## Protein abundance in HCT116 human colorectal cancer cells (rows 1–354 of 3898)

HCT116 colorectal cancer cells transduced with an empty lentiviral vector were analysed by label-free mass spectrometry. They served as the wild-type reference for PARK7 knockout cells and for knockout cells with PARK7 restored.

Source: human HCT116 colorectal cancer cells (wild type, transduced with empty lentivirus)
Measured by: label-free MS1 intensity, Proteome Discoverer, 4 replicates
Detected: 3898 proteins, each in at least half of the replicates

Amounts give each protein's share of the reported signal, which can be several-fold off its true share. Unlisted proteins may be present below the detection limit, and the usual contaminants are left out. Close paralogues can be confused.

gene,name,abundance (%)
ACTG1,"Actin, cytoplasmic 2",5.7
HSP90AB1,Heat shock protein HSP 90-beta,2.8
KRT8,"Keratin, type II cytoskeletal 8",2.6
GAPDH,Glyceraldehyde-3-phosphate dehydrogenase,2
ENO1,Alpha-enolase,1.5
PKM,Pyruvate kinase PKM,1.5
HSPD1,"60 kDa heat shock protein, mitochondrial",1.4
KRT18,"Keratin, type I cytoskeletal 18",1.3
TUBA1C,Tubulin alpha-1C chain,1.1
HSPA8,Heat shock cognate 71 kDa protein,1.1
EEF2,Elongation factor 2,1
H4C1,Histone H4,1
EEF1A1,Elongation factor 1-alpha 1,0.87
HSP90AA1,Heat shock protein HSP 90-alpha,0.81
TUBB4B,Tubulin beta-4B chain,0.74
NPM1,Nucleophosmin,0.65
FASN,Fatty acid synthase,0.62
ALDOA,Fructose-bisphosphate aldolase A,0.61
KRT19,"Keratin, type I cytoskeletal 19",0.61
ANXA2,Annexin A2,0.6
MYH9,Myosin-9,0.59
H2BC21,Histone H2B type 2-E,0.58
YWHAZ,14-3-3 protein zeta/delta,0.55
EZR,Ezrin,0.54
LDHB,L-lactate dehydrogenase B chain,0.52
RPS27A,Ubiquitin-ribosomal protein eS31 fusion protein,0.51
ATP5F1B,"ATP synthase F(1) complex subunit beta, mitochondrial",0.5
TPI1,Triosephosphate isomerase,0.5
PPIA,Peptidyl-prolyl cis-trans isomerase A,0.49
LDHA,L-lactate dehydrogenase A chain,0.45
PRDX1,Peroxiredoxin-1,0.44
CLTC,Clathrin heavy chain 1,0.4
P4HB,Protein disulfide-isomerase,0.4
NCL,Nucleolin,0.37
YWHAE,14-3-3 protein epsilon,0.37
PGK1,Phosphoglycerate kinase 1,0.36
TKT,Transketolase,0.35
RPLP2,Large ribosomal subunit protein P2,0.35
ANXA1,Annexin A1,0.35
PLEC,Plectin,0.34
H3C1,Histone H3.1,0.33
ACTN4,Alpha-actinin-4,0.32
EIF4A1,Eukaryotic initiation factor 4A-I,0.32
XRCC5,X-ray repair cross-complementing protein 5,0.32
CCT3,T-complex protein 1 subunit gamma,0.32
HSPA5,Endoplasmic reticulum chaperone BiP,0.31
TUBB,Tubulin beta chain,0.31
ATP5F1A,"ATP synthase F(1) complex subunit alpha, mitochondrial",0.31
CKB,Creatine kinase B-type,0.3
CCT2,T-complex protein 1 subunit beta,0.3
HNRNPK,Heterogeneous nuclear ribonucleoprotein K,0.3
PFN1,Profilin-1,0.29
XRCC6,X-ray repair cross-complementing protein 6,0.29
CCT6A,T-complex protein 1 subunit zeta,0.29
HSP90B1,Endoplasmin,0.28
SFN,14-3-3 protein sigma,0.27
ACAD9,"Complex I assembly factor ACAD9, mitochondrial",0.26
LMNA,Prelamin-A/C,0.26
AKAP12,A-kinase anchor protein 12,0.26
HSPA1B,Heat shock 70 kDa protein 1B,0.26
AHNAK,Neuroblast differentiation-associated protein AHNAK,0.25
TCP1,T-complex protein 1 subunit alpha,0.25
CCT4,T-complex protein 1 subunit delta,0.25
CFL1,Cofilin-1,0.25
SYNCRIP,Heterogeneous nuclear ribonucleoprotein Q,0.24
FLNA,Filamin-A,0.23
HNRNPA1,Heterogeneous nuclear ribonucleoprotein A1,0.23
C1QBP,"Complement component 1 Q subcomponent-binding protein, mitochondrial",0.23
UBA1,Ubiquitin-like modifier-activating enzyme 1,0.23
RPS3,Small ribosomal subunit protein uS3,0.22
HNRNPU,Heterogeneous nuclear ribonucleoprotein U,0.22
CCT5,T-complex protein 1 subunit epsilon,0.22
SOD1,Superoxide dismutase [Cu-Zn],0.22
CCT8,T-complex protein 1 subunit theta,0.22
CCT7,T-complex protein 1 subunit eta,0.22
CALR,Calreticulin,0.22
HSPA9,"Stress-70 protein, mitochondrial",0.21
HNRNPC,Heterogeneous nuclear ribonucleoproteins C1/C2,0.21
CYB5B,Cytochrome b5 type B,0.21
MDH2,"Malate dehydrogenase, mitochondrial",0.21
RPLP0,Large ribosomal subunit protein uL10,0.2
EEF1D,Elongation factor 1-delta,0.2
LRPPRC,"Leucine-rich PPR motif-containing protein, mitochondrial",0.2
PRKDC,DNA-dependent protein kinase catalytic subunit,0.2
EEF1B2,Elongation factor 1-beta,0.2
MCM6,DNA replication licensing factor MCM6,0.2
HNRNPA2B1,Heterogeneous nuclear ribonucleoproteins A2/B1,0.19
EIF5A,Eukaryotic translation initiation factor 5A-1,0.19
VCP,Transitional endoplasmic reticulum ATPase,0.18
TRIM28,Transcription intermediary factor 1-beta,0.18
GSR,"Glutathione reductase, mitochondrial",0.18
SET,Protein SET,0.18
CSE1L,Exportin-2,0.18
NME2,Nucleoside diphosphate kinase B,0.18
EEF1G,Elongation factor 1-gamma,0.18
RPL4,Large ribosomal subunit protein uL4,0.17
H1-3,Histone H1.3,0.17
ANXA5,Annexin A5,0.17
IMPDH2,Inosine-5'-monophosphate dehydrogenase 2,0.16
HSPA4,Heat shock 70 kDa protein 4,0.16
CLIC1,Chloride intracellular channel protein 1,0.16
TPT1,Translationally-controlled tumor protein,0.16
PLCB3,"1-phosphatidylinositol 4,5-bisphosphate phosphodiesterase beta-3",0.16
RPL3,Large ribosomal subunit protein uL3,0.16
H2AZ2,Histone H2A.V,0.15
STIP1,Stress-induced-phosphoprotein 1,0.15
CANX,Calnexin,0.15
PDIA3,Protein disulfide-isomerase A3,0.15
KPNB1,Importin subunit beta-1,0.15
VCL,Vinculin,0.15
HSPB1,Heat shock protein beta-1,0.15
TUFM,"Elongation factor Tu, mitochondrial",0.15
AHCY,Adenosylhomocysteinase,0.15
DHX9,ATP-dependent RNA helicase A,0.14
RPL12,Large ribosomal subunit protein uL11,0.14
RPL9,Large ribosomal subunit protein uL6,0.14
GPI,Glucose-6-phosphate isomerase,0.14
DYNC1H1,Cytoplasmic dynein 1 heavy chain 1,0.14
PCBP1,Poly(rC)-binding protein 1,0.14
PTBP1,Polypyrimidine tract-binding protein 1,0.13
PCNA,Proliferating cell nuclear antigen,0.13
RPSA,Small ribosomal subunit protein uS2,0.13
EIF3A,Eukaryotic translation initiation factor 3 subunit A,0.13
PLIN3,Perilipin-3,0.13
RACK1,Small ribosomal subunit protein RACK1,0.13
PHF8,Histone lysine demethylase PHF8,0.13
GCN1,Stalled ribosome sensor GCN1,0.13
H2AC20,Histone H2A type 2-C,0.12
CALM3,Calmodulin-3,0.12
RPL10,Large ribosomal subunit protein uL16,0.12
HDGF,Hepatoma-derived growth factor,0.12
ENO2,Gamma-enolase,0.12
IQGAP1,Ras GTPase-activating-like protein IQGAP1,0.12
FLNB,Filamin-B,0.12
ALDOC,Fructose-bisphosphate aldolase C,0.12
TXN,Thioredoxin,0.12
ILF3,Interleukin enhancer-binding factor 3,0.12
ATP1A1,Sodium/potassium-transporting ATPase subunit alpha-1,0.12
RPS8,Small ribosomal subunit protein eS8,0.12
PPA1,Inorganic pyrophosphatase,0.12
RPL10A,Large ribosomal subunit protein uL1,0.11
YWHAG,14-3-3 protein gamma,0.11
RPL7A,Large ribosomal subunit protein eL8,0.11
CAP1,Adenylyl cyclase-associated protein 1,0.11
PAICS,Bifunctional phosphoribosylaminoimidazole carboxylase/phosphoribosylaminoimidazole succinocarboxamide synthetase,0.11
NAP1L1,Nucleosome assembly protein 1-like 1,0.11
YWHAB,14-3-3 protein beta/alpha,0.11
S100A6,Protein S100-A6,0.11
RPS3A,Small ribosomal subunit protein eS1,0.11
YWHAQ,14-3-3 protein theta,0.11
SNRNP200,U5 small nuclear ribonucleoprotein 200 kDa helicase,0.11
PARK7,Parkinson disease protein 7,0.11
PGAM1,Phosphoglycerate mutase 1,0.11
CBX3,Chromobox protein homolog 3,0.11
PDIA4,Protein disulfide-isomerase A4,0.11
PTPN1,Tyrosine-protein phosphatase non-receptor type 1,0.1
PA2G4,Proliferation-associated protein 2G4,0.1
RPS7,Small ribosomal subunit protein eS7,0.1
GSTP1,Glutathione S-transferase P,0.1
DDX21,Nucleolar RNA helicase 2,0.1
PABPC1,Polyadenylate-binding protein 1,0.1
PARP1,Poly [ADP-ribose] polymerase 1,0.1
RPL17,Large ribosomal subunit protein uL22,0.1
MCM2,DNA replication licensing factor MCM2,0.1
DDX39B,Spliceosome RNA helicase DDX39B,0.099
H3C15,Histone H3.2,0.097
RPL7,Large ribosomal subunit protein uL30,0.097
LPCAT1,Lysophosphatidylcholine acyltransferase 1,0.096
RPL18,Large ribosomal subunit protein eL18,0.096
PPP1CA,Serine/threonine-protein phosphatase PP1-alpha catalytic subunit,0.095
VARS1,Valine--tRNA ligase,0.095
PHB1,Prohibitin 1,0.095
RPL5,Large ribosomal subunit protein uL18,0.095
NACA,"Nascent polypeptide-associated complex subunit alpha, muscle-specific form",0.095
ST13,Hsc70-interacting protein,0.094
RPL23,Large ribosomal subunit protein uL14,0.094
U2SURP,U2 snRNP-associated SURP motif-containing protein,0.094
RPS14,Small ribosomal subunit protein uS11,0.093
HNRNPA3,Heterogeneous nuclear ribonucleoprotein A3,0.093
LGALS1,Galectin-1,0.093
ACTN1,Alpha-actinin-1,0.093
TLN1,Talin-1,0.092
RUVBL1,RuvB-like 1,0.091
TPM4,Tropomyosin alpha-4 chain,0.09
TUBA1A,Tubulin alpha-1A chain,0.09
MAP4,Microtubule-associated protein 4,0.089
EIF3C,Eukaryotic translation initiation factor 3 subunit C,0.089
MKI67,Proliferation marker protein Ki-67,0.089
SERBP1,SERPINE1 mRNA-binding protein 1,0.089
ATIC,Bifunctional purine biosynthesis protein ATIC,0.089
NONO,Non-POU domain-containing octamer-binding protein,0.089
IPO5,Importin-5,0.088
RPS5,Small ribosomal subunit protein uS7,0.087
EPRS1,Bifunctional glutamate/proline--tRNA ligase,0.087
HNRNPM,Heterogeneous nuclear ribonucleoprotein M,0.087
PRDX6,Peroxiredoxin-6,0.087
CAD,Multifunctional protein CAD,0.086
CTNNA1,Catenin alpha-1,0.086
PDIA6,Protein disulfide-isomerase A6,0.086
FABP5,Fatty acid-binding protein 5,0.085
ARHGDIA,Rho GDP-dissociation inhibitor 1,0.084
PHB2,Prohibitin-2,0.083
GPD2,"Glycerol-3-phosphate dehydrogenase, mitochondrial",0.082
ILF2,Interleukin enhancer-binding factor 2,0.082
HNRNPH1,Heterogeneous nuclear ribonucleoprotein H,0.082
MTAP,S-methyl-5'-thioadenosine phosphorylase,0.082
SND1,Staphylococcal nuclease domain-containing protein 1,0.081
RPS6,Small ribosomal subunit protein eS6,0.081
PGD,"6-phosphogluconate dehydrogenase, decarboxylating",0.081
SLC25A5,ADP/ATP translocase 2,0.081
EIF4G1,Eukaryotic translation initiation factor 4 gamma 1,0.08
HNRNPF,Heterogeneous nuclear ribonucleoprotein F,0.08
PDLIM5,PDZ and LIM domain protein 5,0.08
RPS16,Small ribosomal subunit protein uS9,0.079
PTGES3,Prostaglandin E synthase 3,0.079
HMGB1,High mobility group protein B1,0.079
RPL30,Large ribosomal subunit protein eL30,0.078
HYOU1,Hypoxia up-regulated protein 1,0.078
RNH1,Ribonuclease inhibitor,0.078
PSMD1,26S proteasome non-ATPase regulatory subunit 1,0.078
DDX17,Probable ATP-dependent RNA helicase DDX17,0.077
MCM3,DNA replication licensing factor MCM3,0.077
ALDH18A1,Delta-1-pyrroline-5-carboxylate synthase,0.077
RPS17,Small ribosomal subunit protein eS17,0.076
ANXA6,Annexin A6,0.076
HNRNPR,Heterogeneous nuclear ribonucleoprotein R,0.076
PRPF8,Pre-mRNA-processing-splicing factor 8,0.076
LMNB1,Lamin-B1,0.075
PRMT1,Protein arginine N-methyltransferase 1,0.075
LRRC59,Leucine-rich repeat-containing protein 59,0.074
RANBP1,Ran-specific GTPase-activating protein,0.074
RPS4X,"Small ribosomal subunit protein eS4, X isoform",0.074
ABHD10,"Palmitoyl-protein thioesterase ABHD10, mitochondrial",0.074
EIF4A3,Eukaryotic initiation factor 4A-III,0.074
RPS28,Small ribosomal subunit protein eS28,0.074
SUPT16H,FACT complex subunit SPT16,0.073
PFKP,"ATP-dependent 6-phosphofructokinase, platelet type",0.073
RPS11,Small ribosomal subunit protein uS17,0.073
PSMD2,26S proteasome non-ATPase regulatory subunit 2,0.073
GART,Trifunctional purine biosynthetic protein adenosine-3,0.073
PPP2R1A,Serine/threonine-protein phosphatase 2A 65 kDa regulatory subunit A alpha isoform,0.073
STIM2,Stromal interaction molecule 2,0.073
ACLY,ATP-citrate synthase,0.073
FSCN1,Fascin,0.072
MTHFD1,"C-1-tetrahydrofolate synthase, cytoplasmic",0.072
PSMC4,26S proteasome regulatory subunit 6B,0.072
NME1,Nucleoside diphosphate kinase A,0.071
RUVBL2,RuvB-like 2,0.07
GDI2,Rab GDP dissociation inhibitor beta,0.07
BTF3,Transcription factor BTF3,0.07
ANP32A,Acidic leucine-rich nuclear phosphoprotein 32 family member A,0.069
TBL3,Transducin beta-like protein 3,0.069
SF3B1,Splicing factor 3B subunit 1,0.069
MCM4,DNA replication licensing factor MCM4,0.069
PSMA7,Proteasome subunit alpha type-7,0.069
RPL23A,Large ribosomal subunit protein uL23,0.068
ATP2A2,Sarcoplasmic/endoplasmic reticulum calcium ATPase 2,0.068
TRAP1,"Heat shock protein 75 kDa, mitochondrial",0.068
DDX3X,ATP-dependent RNA helicase DDX3X,0.068
PRDX5,"Peroxiredoxin-5, mitochondrial",0.068
EIF2S1,Eukaryotic translation initiation factor 2 subunit 1,0.068
RPN2,Dolichyl-diphosphooligosaccharide--protein glycosyltransferase subunit 2,0.068
DDX5,Probable ATP-dependent RNA helicase DDX5,0.067
RPS2,Small ribosomal subunit protein uS5,0.067
RAN,GTP-binding nuclear protein Ran,0.067
RPS12,Small ribosomal subunit protein eS12,0.067
PALLD,Palladin,0.067
HNRNPL,Heterogeneous nuclear ribonucleoprotein L,0.067
SFPQ,"Splicing factor, proline- and glutamine-rich",0.067
ARF4,ADP-ribosylation factor 4,0.067
TMPO,"Lamina-associated polypeptide 2, isoform alpha",0.066
EIF3B,Eukaryotic translation initiation factor 3 subunit B,0.066
H3-3A,Histone H3.3,0.066
DNAJA1,DnaJ homolog subfamily A member 1,0.066
HNRNPD,Heterogeneous nuclear ribonucleoprotein D0,0.066
PSMC1,26S proteasome regulatory subunit 4,0.066
PRDX2,Peroxiredoxin-2,0.066
RPS9,Small ribosomal subunit protein uS4,0.065
DBN1,Drebrin,0.065
KPNA2,Importin subunit alpha-1,0.065
HEXB,Beta-hexosaminidase subunit beta,0.065
EIF6,Eukaryotic translation initiation factor 6,0.065
FKBP4,Peptidyl-prolyl cis-trans isomerase FKBP4,0.065
WDR1,WD repeat-containing protein 1,0.065
CAND1,Cullin-associated NEDD8-dissociated protein 1,0.065
DHX15,ATP-dependent RNA helicase DHX15,0.065
EFTUD2,116 kDa U5 small nuclear ribonucleoprotein component,0.065
HSPH1,Heat shock protein 105 kDa,0.064
RPL22,Large ribosomal subunit protein eL22,0.064
PSAP,Prosaposin,0.064
ITPRID2,Protein ITPRID2,0.064
PYGL,"Glycogen phosphorylase, liver form",0.063
RBBP4,Histone-binding protein RBBP4,0.063
IARS1,"Isoleucine--tRNA ligase, cytoplasmic",0.063
MYO1B,Unconventional myosin-Ib,0.063
RPLP1,Large ribosomal subunit protein P1,0.063
YBX3,Y-box-binding protein 3,0.062
G3BP1,Ras GTPase-activating protein-binding protein 1,0.062
PCBP2,Poly(rC)-binding protein 2,0.062
RPL27,Large ribosomal subunit protein eL27,0.061
VDAC1,Non-selective voltage-gated ion channel VDAC1,0.06
NASP,Nuclear autoantigenic sperm protein,0.06
SF3B2,Splicing factor 3B subunit 2,0.06
ALDH1A3,Retinaldehyde dehydrogenase 3,0.059
LMNB2,Lamin-B2,0.059
COPB1,Coatomer subunit beta,0.059
SRRM2,Serine/arginine repetitive matrix protein 2,0.058
DDB1,DNA damage-binding protein 1,0.058
SEC22B,Vesicle-trafficking protein SEC22b,0.058
RPS20,Small ribosomal subunit protein uS10,0.057
EEF1A2,Elongation factor 1-alpha 2,0.057
COPG1,Coatomer subunit gamma-1,0.057
EIF2S3,Eukaryotic translation initiation factor 2 subunit 3,0.057
LTA4H,Leukotriene A-4 hydrolase,0.057
SPTAN1,"Spectrin alpha chain, non-erythrocytic 1",0.056
ANXA3,Annexin A3,0.056
RPS13,Small ribosomal subunit protein uS15,0.056
CDC37,Hsp90 co-chaperone Cdc37,0.056
SLC3A2,Amino acid transporter heavy chain SLC3A2,0.056
PPIB,Peptidyl-prolyl cis-trans isomerase B,0.056
TARS1,"Threonine--tRNA ligase 1, cytoplasmic",0.055
CAPRIN1,Caprin-1,0.055
FEN1,Flap endonuclease 1,0.054
MYOF,Myoferlin,0.054
RPL6,Large ribosomal subunit protein eL6,0.054
XPO1,Exportin-1,0.054
RTN4,Reticulon-4,0.053
RPL14,Large ribosomal subunit protein eL14,0.053
CPOX,"Oxygen-dependent coproporphyrinogen-III oxidase, mitochondrial",0.053
NPEPPS,Puromycin-sensitive aminopeptidase,0.053
PSMC2,26S proteasome regulatory subunit 7,0.053
DARS1,"Aspartate--tRNA ligase, cytoplasmic",0.053
BSG,Basigin,0.053
PEBP1,Phosphatidylethanolamine-binding protein 1,0.053
RPN1,Dolichyl-diphosphooligosaccharide--protein glycosyltransferase subunit 1,0.053
ALYREF,THO complex subunit 4,0.052
NOP58,Nucleolar protein 58,0.052
NUMA1,Nuclear mitotic apparatus protein 1,0.052
UQCRC1,"Cytochrome b-c1 complex subunit 1, mitochondrial",0.051
HSD17B10,3-hydroxyacyl-CoA dehydrogenase type-2,0.051
PRKCSH,Glucosidase 2 subunit beta,0.051
RAB7A,Ras-related protein Rab-7a,0.051
MYO1C,Unconventional myosin-Ic,0.051
PSMA5,Proteasome subunit alpha type-5,0.051
CHD4,Chromodomain-helicase-DNA-binding protein 4,0.05
COX5A,"Cytochrome c oxidase subunit 5A, mitochondrial",0.05
MCM7,DNA replication licensing factor MCM7,0.05
HMGA1,High mobility group protein HMG-I/HMG-Y,0.05
SHMT2,"Serine hydroxymethyltransferase, mitochondrial",0.05
LARS1,"Leucine--tRNA ligase, cytoplasmic",0.05
RARS1,"Arginine--tRNA ligase, cytoplasmic",0.05
PRPF19,Pre-mRNA-processing factor 19,0.05
JPT1,Jupiter microtubule associated homolog 1,0.05
PDCD6IP,Programmed cell death 6-interacting protein,0.05

Cytoplasmic actin, chaperones, glycolytic enzymes and translation factors lead the list, with the simple-epithelium keratins KRT8, KRT18 and KRT19 marking the epithelial origin of the line.